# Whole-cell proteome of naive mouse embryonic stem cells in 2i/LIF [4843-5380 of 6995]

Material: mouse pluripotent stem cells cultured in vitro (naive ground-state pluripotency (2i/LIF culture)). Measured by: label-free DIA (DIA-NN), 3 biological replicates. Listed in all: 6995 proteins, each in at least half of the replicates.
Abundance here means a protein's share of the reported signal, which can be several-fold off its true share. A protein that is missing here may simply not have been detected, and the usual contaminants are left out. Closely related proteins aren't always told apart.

Taf1c: 10 ppm; Top3a: 10 ppm; Garre1: 10 ppm; Gtf2ird1: 10 ppm; Gcfc2: 10 ppm; Kif1c: 10 ppm; Rsbn1: 10 ppm; Rnf17: 10 ppm; Tbc1d1: 10 ppm; Nek7: 10 ppm; Trp53rka: 10 ppm; Marf1: 10 ppm; Tut4: 10 ppm; Septin6: 10 ppm; Col15a1: 10 ppm; Patz1: 10 ppm; Vma12: 10 ppm; Slc39a10: 10 ppm; Fxyd6: 10 ppm; Rere: 10 ppm; Sntb1: 10 ppm; Hdac3: 10 ppm; Fnip1: 10 ppm; Ttc9c: 10 ppm; Map3k4: 10 ppm; Epcam: 10 ppm; Banp: 10 ppm.
Mtrr: 10 ppm; Foxk1: 10 ppm; Fzd7: 10 ppm; Zfp41: 10 ppm; Atp2c1: 10 ppm; Aamdc: 10 ppm; Gnpda2: 10 ppm; Pi4ka: 10 ppm; Map7d1: 10 ppm; Hacl1: 10 ppm; Tbc1d31: 10 ppm; Tcp11l1: 10 ppm; Zbtb7a: 10 ppm; Ppm1d: 10 ppm; B4galt1: 9.9 ppm; Sccpdh: 9.9 ppm; Aida: 9.9 ppm; Pask: 9.9 ppm; Ccdc51: 9.9 ppm; Maea: 9.9 ppm; Tor1b: 9.9 ppm; Sh3bgrl: 9.9 ppm; Golga5: 9.9 ppm; Taf1a: 9.9 ppm; Dusp9: 9.9 ppm; Bbs9: 9.9 ppm; Sgk3: 9.9 ppm.
Tubgcp4: 9.9 ppm; Anapc16: 9.8 ppm; Gtpbp10: 9.8 ppm; Pgs1: 9.8 ppm; Smarca1: 9.8 ppm; Khdrbs3: 9.8 ppm; Rad18: 9.8 ppm; Chmp2b: 9.8 ppm; Smim12: 9.8 ppm; Aurka: 9.8 ppm; Sdhaf2: 9.8 ppm; Rnf31: 9.8 ppm; Tmem201: 9.8 ppm, seen in 2 of 3; Rex2: 9.8 ppm; DSCC1: 9.8 ppm; Mdm1: 9.8 ppm; Nadk2: 9.7 ppm; Med30: 9.7 ppm; Med21: 9.7 ppm; Ciao3: 9.7 ppm; Relb: 9.7 ppm; Taf8: 9.7 ppm; Pou2f3: 9.7 ppm; Cenpx: 9.7 ppm; Rasa1: 9.7 ppm; Rpia: 9.7 ppm; Sh3bgrl2: 9.7 ppm.
Lmf2: 9.7 ppm; Mapk7: 9.7 ppm; Fam83d: 9.7 ppm; Pcmtd1: 9.6 ppm; Sumo3: 9.6 ppm; Fsd1: 9.6 ppm; Slc9a1: 9.6 ppm; Rwdd4: 9.6 ppm; Znf865: 9.6 ppm; Eef1akmt2: 9.6 ppm; Rragc: 9.6 ppm; Rictor: 9.6 ppm; Fbxo28: 9.6 ppm; Usb1: 9.6 ppm; Rabl6: 9.6 ppm; Znf592: 9.6 ppm; Cpeb4: 9.6 ppm; Klc4: 9.6 ppm; Zscan26: 9.5 ppm; Cyp20a1: 9.5 ppm; Taf6l: 9.5 ppm; Tnip1: 9.5 ppm; Dnmt3a: 9.5 ppm; Noa1: 9.5 ppm; Elmod2: 9.5 ppm; Prmt9: 9.5 ppm; Nfatc3: 9.5 ppm.
Pdxp: 9.5 ppm; Supt20h: 9.5 ppm; Acsf2: 9.5 ppm; Tbpl1: 9.5 ppm; Ralbp1: 9.5 ppm; Kat5: 9.5 ppm; Ccm2: 9.5 ppm; Acad11: 9.4 ppm; Spg7: 9.4 ppm; Klc1: 9.4 ppm; Krt19: 9.4 ppm; Kif14: 9.4 ppm; Pitpnc1: 9.4 ppm; Ndufaf5: 9.4 ppm; Tbc1d22a: 9.4 ppm; Usp3: 9.4 ppm; Vps39: 9.4 ppm; Coq4: 9.4 ppm; Alkbh8: 9.4 ppm; Arpp19: 9.4 ppm; Ppp1r21: 9.4 ppm; Emc3: 9.4 ppm; Pals1: 9.4 ppm; Cers4: 9.4 ppm; Pank4: 9.4 ppm; Uevld: 9.3 ppm; Hsdl1: 9.3 ppm.
Chchd7: 9.3 ppm; Brwd3: 9.3 ppm; Cep170: 9.3 ppm; Kif18b: 9.3 ppm; Prr14l: 9.3 ppm; Wdr91: 9.3 ppm; Sik3: 9.3 ppm; Paat: 9.3 ppm; Cep128: 9.3 ppm; Tinf2: 9.3 ppm; Sun2: 9.3 ppm; Rab31: 9.2 ppm; Atf2: 9.2 ppm; Tbcel: 9.2 ppm; Rbm12b1: 9.2 ppm; Brwd1: 9.2 ppm; D230025D16Rik: 9.2 ppm; Pacrgl: 9.2 ppm; Kat2a: 9.2 ppm; Csad: 9.2 ppm; Flad1: 9.2 ppm; Tead4: 9.2 ppm; Homer3: 9.2 ppm; Plekhg3: 9.2 ppm; Abcb10: 9.2 ppm; Fam76a: 9.2 ppm; Cenpp: 9.2 ppm.
Itpr1: 9.1 ppm; Klf13: 9.1 ppm; Mad2l1bp: 9.1 ppm; Gusb: 9.1 ppm; Dzip3: 9.1 ppm; Cep162: 9.1 ppm; Casp9: 9.1 ppm; Med22: 9.1 ppm; Tti2: 9.1 ppm; Skp2: 9.1 ppm; Sash1: 9.1 ppm; Nabp2: 9.1 ppm; Ngfr: 9.1 ppm; Sh3d19: 9.1 ppm; Gbx2: 9.1 ppm; Trappc12: 9.1 ppm; Lefty1: 9.1 ppm; Lrba: 9.1 ppm; Slc25a10: 9.1 ppm; Trip11: 9.1 ppm; Pcgf1: 9.1 ppm; Cdk16: 9.1 ppm; Aff1: 9 ppm; Htt: 9 ppm; Mif4gd: 9 ppm; Mcrs1: 9 ppm; Ikbkg: 9 ppm.
Uck1: 9 ppm; Clspn: 9 ppm; Amotl2: 9 ppm; Fem1b: 9 ppm; Ccnb2: 9 ppm; Dop1b: 9 ppm; Kiaa1328: 9 ppm, seen in 2 of 3; Cdc45: 9 ppm; Mtif3: 9 ppm; Mycbp2: 9 ppm; Ttc38: 9 ppm; Taf4b: 9 ppm; Glmn: 9 ppm; Pi4kb: 9 ppm; Slc35e3: 9 ppm; Med28: 9 ppm; Slc25a17: 9 ppm; Sp3: 8.9 ppm; Tdrd12: 8.9 ppm; Palld: 8.9 ppm; Hars2: 8.9 ppm; Hm13: 8.9 ppm; Mad2l2: 8.9 ppm; Snrnp35: 8.9 ppm; Zmym5: 8.9 ppm; Kbtbd11: 8.9 ppm; Mllt10: 8.9 ppm.
Apbb2: 8.9 ppm; Pms2: 8.9 ppm; Iqgap3: 8.9 ppm; Naa38: 8.9 ppm; Bbx: 8.9 ppm; Rnf13: 8.9 ppm; Stxbp1: 8.9 ppm; Dph6: 8.9 ppm; Adat3: 8.9 ppm; Synj1: 8.9 ppm; Edrf1: 8.9 ppm; Cgn: 8.9 ppm; Ca2: 8.8 ppm; Tfap4: 8.8 ppm; Uhrf1bp1: 8.8 ppm; Atg12: 8.8 ppm; Timm21: 8.8 ppm; Txnrd3: 8.8 ppm; Nkiras2: 8.8 ppm; Pole2: 8.8 ppm; Agpat2: 8.8 ppm; Ppp1r12c: 8.8 ppm; Numbl: 8.8 ppm; Ndufa1: 8.8 ppm; Snx9: 8.8 ppm; Usp34: 8.8 ppm; Ccdc28b: 8.8 ppm.
Dip2b: 8.8 ppm; Ankrd10: 8.8 ppm; Epb41l5: 8.8 ppm; Ggh: 8.7 ppm; Tm9sf1: 8.7 ppm; Bcap29: 8.7 ppm; Stx7: 8.7 ppm; Zc3hav1l: 8.7 ppm; Tex264: 8.7 ppm; Pex6: 8.7 ppm; Mmtag2: 8.7 ppm; Plxna1: 8.7 ppm; Dcaf15: 8.7 ppm; Hectd4: 8.7 ppm; Abhd4: 8.7 ppm; Dcun1d3: 8.7 ppm; Rnf138: 8.7 ppm; Adam17: 8.7 ppm; Aftph: 8.7 ppm; Ing2: 8.7 ppm; Pex3: 8.6 ppm; Chuk: 8.6 ppm; Mcph1: 8.6 ppm; Sh2b1: 8.6 ppm; Anks1a: 8.6 ppm; Phyh: 8.6 ppm; Nudt8: 8.6 ppm.
Casp8ap2: 8.6 ppm; Baz2b: 8.6 ppm; Cog2: 8.6 ppm; Pde4d: 8.6 ppm; Smyd3: 8.6 ppm; 2410141K09Rik: 8.6 ppm; Rapgef1: 8.6 ppm; Cep120: 8.6 ppm; Sdcbp: 8.6 ppm; Fhod1: 8.6 ppm; Znf48: 8.6 ppm; Gigyf1: 8.5 ppm; Fbxo3: 8.5 ppm; Tnrc6b: 8.5 ppm; Golga7: 8.5 ppm; Dcaf4: 8.5 ppm; Nit1: 8.5 ppm; Dock5: 8.5 ppm; Mlst8: 8.5 ppm; Vps13a: 8.5 ppm; Hmbox1: 8.5 ppm; Epn1: 8.5 ppm; Nek1: 8.4 ppm; Patj: 8.4 ppm; Alg11: 8.4 ppm; Ccnl2: 8.4 ppm; Cep170b: 8.4 ppm.
Pigk: 8.4 ppm; Bcl10: 8.4 ppm; Trim2: 8.4 ppm; Abi2: 8.4 ppm; Hif1an: 8.4 ppm; Rcbtb1: 8.4 ppm; Exd2: 8.4 ppm; Plcd1: 8.4 ppm; Cyria: 8.4 ppm; Mapda: 8.4 ppm; Tppp3: 8.4 ppm; Atrip: 8.4 ppm; Ctbs: 8.4 ppm; Fer: 8.3 ppm; L2hgdh: 8.3 ppm; Slc39a4: 8.3 ppm; Fanca: 8.3 ppm; Irgq: 8.3 ppm; Plekha5: 8.3 ppm; Xaf1: 8.3 ppm; Vps26b: 8.3 ppm; Clk3: 8.3 ppm; Exoc3l2: 8.2 ppm; Pet117: 8.2 ppm; Cdc7: 8.2 ppm; Zfp715: 8.2 ppm; Snap47: 8.2 ppm.
Haspin: 8.2 ppm; Stx18: 8.2 ppm; Mier3: 8.2 ppm; Ago1: 8.2 ppm; Ntn1: 8.2 ppm; Akirin2: 8.2 ppm; Mtfr1: 8.2 ppm; 0610012G03Rik: 8.2 ppm; Mrpl53: 8.2 ppm; Mrtfb: 8.2 ppm; Kdsr: 8.2 ppm; Xpo6: 8.2 ppm; Ephb3: 8.2 ppm; Ift20: 8.1 ppm; Selenot: 8.1 ppm; Slx4ip: 8.1 ppm; Fam3a: 8.1 ppm; Zfp62: 8.1 ppm; Wfs1: 8.1 ppm; Gdap2: 8.1 ppm; Fam32a: 8.1 ppm; Atp11b: 8.1 ppm; Dsp: 8.1 ppm; Syap1: 8.1 ppm; Bet1l: 8.1 ppm; Armcx1: 8.1 ppm; Brat1: 8.1 ppm.
Rer1: 8.1 ppm; Abcb1b: 8 ppm; Nherf2: 8 ppm; Arhgap23: 8 ppm; Qsox2: 8 ppm; Prkd3: 8 ppm; Wdr59: 8 ppm; Heatr6: 8 ppm; Ascc2: 8 ppm; 6030458C11Rik: 8 ppm; Mettl18: 8 ppm; Pi4k2a: 8 ppm; Hdac4: 8 ppm; Hspg2: 8 ppm; Slc25a12: 8 ppm; Clcn7: 8 ppm; Tbc1d23: 8 ppm; Lin54: 8 ppm; Akap13: 8 ppm; N4bp3: 8 ppm; Nfya: 8 ppm; Prepl: 8 ppm; Gng3: 8 ppm; Pcsk6: 8 ppm; Snx17: 8 ppm; Nav1: 8 ppm; Tarbp1: 7.9 ppm.
Uqcc3: 7.9 ppm; Lipt1: 7.9 ppm; Rasgrp2: 7.9 ppm; Cenpo: 7.9 ppm; Atpaf2: 7.8 ppm; Tgif2: 7.8 ppm; Rpusd3: 7.8 ppm; Mitd1: 7.8 ppm; Fam193a: 7.8 ppm; Pgghg: 7.8 ppm; Synrg: 7.8 ppm; Mettl26: 7.8 ppm; Arl6ip4: 7.8 ppm; Ckap2l: 7.8 ppm; Pgap1: 7.8 ppm; Ppp1r9b: 7.8 ppm; Peak1: 7.8 ppm; Tab1: 7.8 ppm; Mettl27: 7.8 ppm; Zfp384: 7.8 ppm; Znf740: 7.8 ppm; Rhbdf2: 7.8 ppm; Ccdc106: 7.8 ppm; Amd2/Amd1: 7.8 ppm; Usp37: 7.8 ppm; Rapgef6: 7.8 ppm; Ticrr: 7.7 ppm.
Pdcd2l: 7.7 ppm; Hvcn1: 7.7 ppm; Vamp8: 7.7 ppm; Cnnm2: 7.7 ppm; Dpy19l1: 7.7 ppm; Gon7: 7.7 ppm; Ube2t: 7.7 ppm; Rad17: 7.7 ppm; Lin9: 7.7 ppm; Phaf1: 7.7 ppm; Ift81: 7.7 ppm; Mlf2: 7.7 ppm; Tada2a: 7.7 ppm; Pros1: 7.7 ppm; Gnb4: 7.7 ppm; Wdr73: 7.7 ppm; Malsu1: 7.7 ppm; Ccdc91: 7.7 ppm; Ccp110: 7.7 ppm; Ocrl: 7.7 ppm; Poc1a: 7.7 ppm; Wee1: 7.7 ppm; Fdx1: 7.7 ppm; Mtfr1l: 7.6 ppm; Phldb2: 7.6 ppm; Terf2ip: 7.6 ppm; Caap1: 7.6 ppm.
Sav1: 7.6 ppm; Faap20: 7.6 ppm; Gde1: 7.6 ppm; Efr3a: 7.6 ppm; Ccdc180: 7.6 ppm; Gyg1: 7.6 ppm; Reep6: 7.6 ppm; Ralgapa1: 7.6 ppm; Cdr2l: 7.6 ppm; Aifm2: 7.6 ppm; Evi5: 7.6 ppm; Cuedc2: 7.6 ppm; Xxylt1: 7.6 ppm; Ascc1: 7.6 ppm; Bcl2l14: 7.6 ppm; Engase: 7.5 ppm; Mavs: 7.5 ppm; Siva1: 7.5 ppm; Snx8: 7.5 ppm; Pofut1: 7.5 ppm; Pcolce2: 7.5 ppm; Cenpu: 7.5 ppm; Tmem63b: 7.5 ppm; Zbtb44: 7.5 ppm; Dtx2: 7.5 ppm; Tsc22d2: 7.5 ppm; Srxn1: 7.5 ppm.
Akt1s1: 7.5 ppm; Upf3a: 7.5 ppm; Snrnp48: 7.5 ppm; Cntrob: 7.5 ppm; Recql4: 7.5 ppm; Dlg5: 7.5 ppm; Uhrf2: 7.5 ppm; Zbtb1: 7.4 ppm; Tut7: 7.4 ppm; Sac3d1: 7.4 ppm; Nsun4: 7.4 ppm; Rpain: 7.4 ppm; Pigg: 7.4 ppm; Gripap1: 7.4 ppm; Chm: 7.4 ppm; Bach1: 7.4 ppm; Ercc2: 7.4 ppm; Map4k1: 7.4 ppm; Mief1: 7.4 ppm; Pwwp2a: 7.4 ppm; Dot1l: 7.4 ppm; Keap1: 7.4 ppm; Znf687: 7.4 ppm; Phf21a: 7.4 ppm; Meak7: 7.4 ppm; Dipk2a: 7.4 ppm; Kctd5: 7.4 ppm.
Mtmr3: 7.4 ppm; Mettl4: 7.4 ppm; Sqle: 7.4 ppm; Trim26: 7.4 ppm; Ccdc160: 7.4 ppm; Rela: 7.3 ppm; Mettl17: 7.3 ppm; Nsl1: 7.3 ppm; Bbs4: 7.3 ppm; Frmd8: 7.3 ppm; Ripk3: 7.3 ppm; Epb41l4a: 7.3 ppm; Pnpla8: 7.3 ppm; Dock11: 7.3 ppm; Vps37a: 7.3 ppm; Bnip3l: 7.3 ppm; Dennd6a: 7.3 ppm; Zmynd11: 7.3 ppm; Pabir1: 7.3 ppm; Zcchc7: 7.3 ppm; Wdr53: 7.3 ppm; Cdca7: 7.3 ppm; Padi2: 7.3 ppm; Setd6: 7.3 ppm; Snapc1: 7.3 ppm; Vti1a: 7.2 ppm; Maco1: 7.2 ppm.
Rad54l2: 7.2 ppm; Pex12: 7.2 ppm; Trerf1: 7.2 ppm, seen in 2 of 3; Klf8: 7.2 ppm; Fbxo38: 7.2 ppm; Rhog: 7.2 ppm; Ggnbp2: 7.2 ppm; Cr1l: 7.2 ppm; Rab3a: 7.2 ppm; Abcc1: 7.2 ppm; Cenps: 7.2 ppm; Inppl1: 7.2 ppm; Dmac2l: 7.2 ppm; Glcci1: 7.2 ppm; Sephs2: 7.2 ppm; Klhl7: 7.2 ppm; Phldb1: 7.2 ppm, seen in 2 of 3; Atp6v0a4: 7.2 ppm; Poglut3: 7.2 ppm; Nudt19: 7.2 ppm; Vars2: 7.1 ppm; Usp22: 7.1 ppm; Scrn1: 7.1 ppm; Kank1: 7.1 ppm; Prpf40b: 7.1 ppm.